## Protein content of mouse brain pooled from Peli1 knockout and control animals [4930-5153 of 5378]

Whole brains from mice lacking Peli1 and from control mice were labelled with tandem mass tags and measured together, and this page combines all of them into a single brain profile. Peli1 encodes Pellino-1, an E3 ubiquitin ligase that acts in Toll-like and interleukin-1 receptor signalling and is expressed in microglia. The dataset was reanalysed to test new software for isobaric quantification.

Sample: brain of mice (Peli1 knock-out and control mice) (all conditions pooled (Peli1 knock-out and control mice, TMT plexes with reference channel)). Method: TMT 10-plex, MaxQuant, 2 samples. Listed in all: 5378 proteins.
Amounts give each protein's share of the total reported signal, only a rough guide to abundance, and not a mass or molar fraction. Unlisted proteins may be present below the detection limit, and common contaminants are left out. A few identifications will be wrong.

Rad50 (DNA repair protein RAD50): 1.2 ppm; Khdrbs2 (KH domain-containing, RNA-binding, signal transduction-associated protein 2): 1.2 ppm; Grid2 (Glutamate receptor ionotropic, delta-2): 1.2 ppm; Phka2 (Phosphorylase b kinase regulatory subunit alpha, liver isoform): 1.2 ppm; Tnfrsf1a (Tumor necrosis factor receptor superfamily member 1A): 1.2 ppm; Otud7a (OTU domain-containing protein 7A): 1.2 ppm; Galnt2 (Polypeptide N-acetylgalactosaminyltransferase 2): 1.2 ppm; Nyap2 (Neuronal tyrosine-phosphorylated phosphoinositide-3-kinase adapter 2): 1.2 ppm; Ranbp10 (Ran-binding protein 10): 1.2 ppm, seen in 1 of 2; Mavs (Mitochondrial antiviral-signaling protein): 1.2 ppm; Mtus2 (Microtubule-associated tumor suppressor candidate 2 homolog): 1.2 ppm.
Col12a1 (Collagen alpha-1(XII) chain): 1.2 ppm; Rrp12 (RRP12-like protein): 1.2 ppm; Clcn7 (H(+)/Cl(-) exchange transporter 7): 1.2 ppm; Cwf19l1 (CWF19-like protein 1): 1.2 ppm; Mrpl47 (Large ribosomal subunit protein uL29m): 1.2 ppm, seen in 1 of 2; Atf1/Creb1 (Cyclic AMP-dependent transcription factor ATF-1): 1.1 ppm; Irf2bpl (Probable E3 ubiquitin-protein ligase IRF2BPL): 1.1 ppm; Tk2 (Thymidine kinase 2, mitochondrial): 1.1 ppm; Scfd2 (Sec1 family domain-containing protein 2): 1.1 ppm; Mtg1 (Mitochondrial ribosome-associated GTPase 1): 1.1 ppm; Mtrfr (Mitochondrial translation release factor in rescue): 1.1 ppm.
Plrg1 (Pleiotropic regulator 1): 1.1 ppm; Nup35 (Nucleoporin NUP35): 1.1 ppm; Srsf9 (Serine/arginine-rich splicing factor 9): 1.1 ppm; Phlpp1 (PH domain leucine-rich repeat-containing protein phosphatase 1): 1.1 ppm, seen in 1 of 2; Mvd (Diphosphomevalonate decarboxylase): 1.1 ppm; Cyp7b1 (Cytochrome P450 7B1): 1.1 ppm; Bcas2 (Pre-mRNA-splicing factor SPF27): 1.1 ppm, seen in 1 of 2; Foxred1 (FAD-dependent oxidoreductase domain-containing protein 1): 1.1 ppm; Zfyve27 (Protrudin): 1.1 ppm; Cdk11b (Cyclin-dependent kinase 11B): 1.1 ppm; Ss18l1 (Calcium-responsive transactivator): 1.1 ppm.
Ids (Iduronate 2-sulfatase): 1.1 ppm; Tlcd1 (TLC domain-containing protein 1): 1.1 ppm; Ferry3 (FERRY endosomal RAB5 effector complex subunit 3): 1.1 ppm; Fgd4 (FYVE, RhoGEF and PH domain-containing protein 4): 1.1 ppm; Tpgs1 (Tubulin polyglutamylase complex subunit 1): 1.1 ppm; Cdc37l1 (Hsp90 co-chaperone Cdc37-like 1): 1.1 ppm; Bbs2 (BBSome complex member BBS2): 1.1 ppm; Dym (Dymeclin): 1.1 ppm; Specc1l (Cytospin-A): 1.1 ppm, seen in 1 of 2; Bltp2 (Bridge-like lipid transfer protein family member 2): 1.1 ppm; Ttll1 (Polyglutamylase complex subunit TTLL1): 1.1 ppm.
Dock2 (Dedicator of cytokinesis protein 2): 1.1 ppm; Fer (Tyrosine-protein kinase Fer): 1.1 ppm; Ppp3cc (Serine/threonine-protein phosphatase 2B catalytic subunit gamma isoform): 1.1 ppm; Josd2 (Josephin-2): 1.1 ppm; Col1a2 (Collagen alpha-2(I) chain): 1.1 ppm; Bbs1 (BBSome complex member BBS1): 1.1 ppm; Spcs3 (Signal peptidase complex subunit 3): 1.1 ppm; Slc39a7 (Zinc transporter SLC39A7): 1.1 ppm; Mlip (Muscular LMNA-interacting protein): 1.1 ppm; Pcif1 (mRNA (2'-O-methyladenosine-N(6)-)-methyltransferase): 1 ppm; Mb21d2 (Nucleotidyltransferase MB21D2): 1 ppm.
Rhoq (Rho-related GTP-binding protein RhoQ): 1 ppm; Slc25a35 (Solute carrier family 25 member 35): 1 ppm; Tamalin (General receptor for phosphoinositides 1-associated scaffold protein): 1 ppm; G6pc3 (Glucose-6-phosphatase 3): 1 ppm; Kcnc3 (Voltage-gated potassium channel KCNC3): 1 ppm; Zng1 (Zinc-regulated GTPase metalloprotein activator 1): 1 ppm; Nek4 (Serine/threonine-protein kinase Nek4): 1 ppm; Hmgn5 (High mobility group nucleosome-binding domain-containing protein 5): 1 ppm; Gba1 (Lysosomal acid glucosylceramidase): 1 ppm, seen in 1 of 2; Adora1 (Adenosine receptor A1): 1 ppm; Tor1b (Torsin-1B): 1 ppm.
Pex1 (Peroxisomal ATPase PEX1): 1 ppm; Gdap2 (Ganglioside-induced differentiation-associated protein 2): 1 ppm; Abhd4 ((Lyso)-N-acylphosphatidylethanolamine lipase): 1 ppm; Arid1b (AT-rich interactive domain-containing protein 1B): 1 ppm; Nos1ap (Carboxyl-terminal PDZ ligand of neuronal nitric oxide synthase protein): 1 ppm; Kctd6 (BTB/POZ domain-containing protein KCTD6): 1 ppm; Sparc (SPARC): 1 ppm; Ptbp3 (Polypyrimidine tract-binding protein 3): 1 ppm; Rint1 (RAD50-interacting protein 1): 1 ppm; Fbll1 (RNA 2'-O-methyltransferase FBLL1): 1 ppm; Gpld1 (Phosphatidylinositol-glycan-specific phospholipase D): 1 ppm.
Limk1 (LIM domain kinase 1): 1 ppm; Speg (Striated muscle-specific serine/threonine-protein kinase): 0.99 ppm; Isoc2b (Isochorismatase domain-containing protein 2B): 0.99 ppm; Neurl4 (Neuralized-like protein 4): 0.99 ppm; Nrip3 (Nuclear receptor-interacting protein 3): 0.99 ppm; Clcnka (Chloride channel protein ClC-Ka): 0.98 ppm, seen in 1 of 2; Sh3pxd2a (SH3 and PX domain-containing protein 2A): 0.98 ppm; Pycard (Apoptosis-associated speck-like protein containing a CARD): 0.98 ppm; Nup37 (Nucleoporin Nup37): 0.98 ppm; Aqp1 (Aquaporin-1): 0.98 ppm, seen in 1 of 2; Epha6 (Ephrin type-A receptor 6): 0.97 ppm.
Tcf25 (Ribosome quality control complex subunit TCF25): 0.97 ppm; Khk (Ketohexokinase): 0.97 ppm; Ripor2 (Rho family-interacting cell polarization regulator 2): 0.96 ppm; Cyb5r4 (Cytochrome b5 reductase 4): 0.95 ppm; Mme (Neprilysin): 0.95 ppm, seen in 1 of 2; Angel2 (Protein angel homolog 2): 0.95 ppm; Ppp1r14c (Protein phosphatase 1 regulatory subunit 14C): 0.95 ppm; Zfand5 (AN1-type zinc finger protein 5): 0.95 ppm; Tmem222 (Transmembrane protein 222): 0.94 ppm; Rapgefl1 (Rap guanine nucleotide exchange factor-like 1): 0.94 ppm, seen in 1 of 2; Dnajc30 (DnaJ homolog subfamily C member 30, mitochondrial): 0.93 ppm.
Lrp6 (Low-density lipoprotein receptor-related protein 6): 0.93 ppm; Cog5 (Conserved oligomeric Golgi complex subunit 5): 0.93 ppm; Spag1 (Sperm-associated antigen 1): 0.93 ppm; Nrp1 (Neuropilin-1): 0.93 ppm; Stambpl1 (AMSH-like protease): 0.92 ppm; Supt4h1b/Supt4h1a (Transcription elongation factor SPT4-B): 0.92 ppm, seen in 1 of 2; Cic (Protein capicua homolog): 0.92 ppm; Prkg2 (cGMP-dependent protein kinase 2): 0.92 ppm; Uprt (Uracil phosphoribosyltransferase homolog): 0.92 ppm; Riox1 (Ribosomal oxygenase 1): 0.91 ppm; Tfip11 (Tuftelin-interacting protein 11): 0.91 ppm.
Nxt2/Nxt1 (NTF2-related export protein 2): 0.91 ppm; Get1 (Guided entry of tail-anchored proteins factor 1): 0.91 ppm; Emc4 (ER membrane protein complex subunit 4): 0.91 ppm; Pbxip1 (Pre-B-cell leukemia transcription factor-interacting protein 1): 0.91 ppm; Zdhhc8 (Palmitoyltransferase ZDHHC8): 0.91 ppm; Nup188 (Nucleoporin NUP188): 0.91 ppm; Zfand2b (AN1-type zinc finger protein 2B): 0.91 ppm; Ergic2 (Endoplasmic reticulum-Golgi intermediate compartment protein 2): 0.9 ppm; Faim2 (Protein lifeguard 2): 0.9 ppm; Lpcat2 (Lysophosphatidylcholine acyltransferase 2): 0.89 ppm; Trrap (Transformation/transcription domain-associated protein): 0.89 ppm.
B3gat3 (Galactosylgalactosylxylosylprotein 3-beta-glucuronosyltransferase 3): 0.89 ppm; Sptlc2 (Serine palmitoyltransferase 2): 0.89 ppm; Pcm1 (Pericentriolar material 1 protein): 0.89 ppm; Ark2n (Protein ARK2N): 0.89 ppm; Mapk4 (Mitogen-activated protein kinase 4): 0.88 ppm, seen in 1 of 2; Inpp5e (Phosphatidylinositol polyphosphate 5-phosphatase type IV): 0.88 ppm; Man2b1 (Lysosomal alpha-mannosidase): 0.87 ppm; Prrc2b (Protein PRRC2B): 0.87 ppm, seen in 1 of 2; F2 (Prothrombin): 0.87 ppm, seen in 1 of 2; Mboat2 (Membrane-bound glycerophospholipid O-acyltransferase 2): 0.86 ppm; P2rx7 (P2X purinoceptor 7): 0.86 ppm.
Snx14 (Sorting nexin-14): 0.86 ppm; Degs1 (Sphingolipid delta(4)-desaturase DES1): 0.86 ppm, seen in 1 of 2; Igf1r (Insulin-like growth factor 1 receptor): 0.86 ppm; Pcdh19 (Protocadherin-19): 0.86 ppm; Slc5a6 (Sodium-dependent multivitamin transporter): 0.85 ppm; Elac1 (Zinc phosphodiesterase ELAC protein 1): 0.85 ppm; Neto1 (Neuropilin and tolloid-like protein 1): 0.85 ppm; Sart1 (U4/U6.U5 tri-snRNP-associated protein 1): 0.84 ppm; Lyrm9 (LYR motif-containing protein 9): 0.84 ppm; Tlcd4 (TLC domain-containing protein 4): 0.84 ppm; Gfod2 (Glucose-fructose oxidoreductase domain-containing protein 2): 0.84 ppm.
Cntn6 (Contactin-6): 0.83 ppm; Sipa1l3 (Signal-induced proliferation-associated 1-like protein 3): 0.83 ppm, seen in 1 of 2; Dnajc9 (DnaJ homolog subfamily C member 9): 0.82 ppm; Ankrd13a (Ankyrin repeat domain-containing protein 13A): 0.82 ppm; Ppp1r37 (Protein phosphatase 1 regulatory subunit 37): 0.82 ppm, seen in 1 of 2; D2hgdh (D-2-hydroxyglutarate dehydrogenase, mitochondrial): 0.82 ppm; Reln (Reelin): 0.81 ppm; Ulk1 (Serine/threonine-protein kinase ULK1): 0.81 ppm; Dcaf6 (DDB1- and CUL4-associated factor 6): 0.81 ppm; Cog6 (Conserved oligomeric Golgi complex subunit 6): 0.81 ppm, seen in 1 of 2; Dcaf11 (DDB1- and CUL4-associated factor 11): 0.81 ppm.
Itih1 (Inter-alpha-trypsin inhibitor heavy chain H1): 0.8 ppm; Fig4 (Polyphosphoinositide phosphatase): 0.8 ppm; Stx17 (Syntaxin-17): 0.8 ppm; Galc (Galactocerebrosidase): 0.8 ppm; Mettl16 (RNA N(6)-adenosine-methyltransferase METTL16): 0.8 ppm; Tap2 (Antigen peptide transporter 2): 0.79 ppm; Phactr3 (Phosphatase and actin regulator 3): 0.79 ppm; Ift122 (Intraflagellar transport protein 122 homolog): 0.79 ppm; Lpp (Lipoma-preferred partner homolog): 0.78 ppm, seen in 1 of 2; Gtf2f1 (General transcription factor IIF subunit 1): 0.78 ppm, seen in 1 of 2; Lpar1 (Lysophosphatidic acid receptor 1): 0.78 ppm.
Znf428 (Zinc finger protein 428): 0.78 ppm; Ift140 (Intraflagellar transport protein 140 homolog): 0.78 ppm; Egln1 (Egl nine homolog 1): 0.78 ppm; N4bp1 (NEDD4-binding protein 1): 0.78 ppm; Ccdc12 (Coiled-coil domain-containing protein 12): 0.77 ppm; Hcn3 (Potassium/sodium hyperpolarization-activated cyclic nucleotide-gated channel 3): 0.77 ppm; Txndc9 (Thioredoxin domain-containing protein 9): 0.76 ppm; Enpp1 (Ectonucleotide pyrophosphatase/phosphodiesterase family member 1): 0.76 ppm; Syndig1 (Synapse differentiation-inducing gene protein 1): 0.76 ppm; Pld2 (Phospholipase D2): 0.75 ppm; Mzt2 (Mitotic-spindle organizing protein 2): 0.75 ppm, seen in 1 of 2.
Ift25 (Intraflagellar transport protein 25 homolog): 0.75 ppm; Dnph1 (5-hydroxymethyl-dUMP N-hydrolase): 0.75 ppm, seen in 1 of 2; Stx2 (Syntaxin-2): 0.75 ppm; Bod1l (Biorientation of chromosomes in cell division protein 1-like 1): 0.75 ppm; Dhrs13 (Dehydrogenase/reductase SDR family member 13): 0.75 ppm; Plekhm2 (Pleckstrin homology domain-containing family M member 2): 0.74 ppm; Hdac3 (Histone deacetylase 3): 0.74 ppm, seen in 1 of 2; Ahsa2 (Activator of 90 kDa heat shock protein ATPase homolog 2): 0.74 ppm; Nfix/Nfic/Nfia/… (Nuclear factor 1 X-type): 0.74 ppm; Itga1 (Integrin alpha-1): 0.74 ppm; Rbm5 (RNA-binding protein 5): 0.73 ppm.
Ptpn4 (Tyrosine-protein phosphatase non-receptor type 4): 0.73 ppm; Dusp14 (Dual specificity protein phosphatase 14): 0.73 ppm, seen in 1 of 2; Dcaf5 (DDB1- and CUL4-associated factor 5): 0.73 ppm; Inpp5b (Type II inositol 1,4,5-trisphosphate 5-phosphatase): 0.72 ppm; H2-K1 (H-2 class I histocompatibility antigen, K-D alpha chain): 0.72 ppm; Mtif2 (Translation initiation factor IF-2, mitochondrial): 0.72 ppm; Dennd4c (DENN domain-containing protein 4C): 0.72 ppm; Agbl4 (Cytosolic carboxypeptidase 6): 0.72 ppm; Ttc8 (Tetratricopeptide repeat protein 8): 0.72 ppm, seen in 1 of 2; Arrb2 (Beta-arrestin-2): 0.71 ppm; Rsl1d1 (Ribosomal L1 domain-containing protein 1): 0.71 ppm, seen in 1 of 2.
Thbs1 (Thrombospondin-1): 0.71 ppm; Bbs9 (Protein PTHB1): 0.7 ppm; Ttc39b (Tetratricopeptide repeat protein 39B): 0.7 ppm; Kcnb2 (Potassium voltage-gated channel subfamily B member 2): 0.7 ppm; Xrcc6 (X-ray repair cross-complementing protein 6): 0.7 ppm; Rab27a (Ras-related protein Rab-27A): 0.7 ppm, seen in 1 of 2; Tlnrd1 (Talin rod domain-containing protein 1): 0.7 ppm; Hycc1 (Hyccin): 0.7 ppm; Lrtm2 (Leucine-rich repeat and transmembrane domain-containing protein 2): 0.69 ppm, seen in 1 of 2; Arhgef4 (Rho guanine nucleotide exchange factor 4): 0.69 ppm; Coil (Coilin): 0.69 ppm.
Mta3 (Metastasis-associated protein MTA3): 0.69 ppm; Kcnq3 (Potassium voltage-gated channel subfamily KQT member 3): 0.68 ppm, seen in 1 of 2; Crabp1 (Cellular retinoic acid-binding protein 1): 0.68 ppm; Bscl2 (Seipin): 0.68 ppm; Serpina1e (Alpha-1-antitrypsin 1-5): 0.68 ppm, seen in 1 of 2; Q922M7 (Ashwin): 0.68 ppm; Dgat1 (Diacylglycerol O-acyltransferase 1): 0.67 ppm; Fbxw5 (F-box/WD repeat-containing protein 5): 0.67 ppm; Mib2 (E3 ubiquitin-protein ligase MIB2): 0.67 ppm; Grn (Progranulin): 0.66 ppm; Thg1l (Probable tRNA(His) guanylyltransferase): 0.66 ppm.
S1pr5 (Sphingosine 1-phosphate receptor 5): 0.66 ppm, seen in 1 of 2; Eogt (EGF domain-specific O-linked N-acetylglucosamine transferase): 0.66 ppm, seen in 1 of 2; Tlk2/Tlk1 (Serine/threonine-protein kinase tousled-like 2): 0.66 ppm; Gramd1a (Protein Aster-A): 0.65 ppm.